Ankyrin repeat and LEM domain containing 2 (ANKLE2) in Sus scrofa

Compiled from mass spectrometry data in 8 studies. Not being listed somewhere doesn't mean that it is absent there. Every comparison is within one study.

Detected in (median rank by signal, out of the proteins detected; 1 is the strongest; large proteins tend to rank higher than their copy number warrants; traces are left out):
- granulosa cells [no. 1900 of 3700 (2 studies)]
- pancreas [no. 3000 of 6500 (2 studies, 2700 to 3400)]
- liver [no. 3300 of 5600 (1 study)]
- pancreatic ductal organoids [no. 4100 of 8300 (1 study)]
- endometrium [no. 3500 of 5100 (1 study)]
- anterior pituitary cells [no. 4200 of 6400 (1 study)]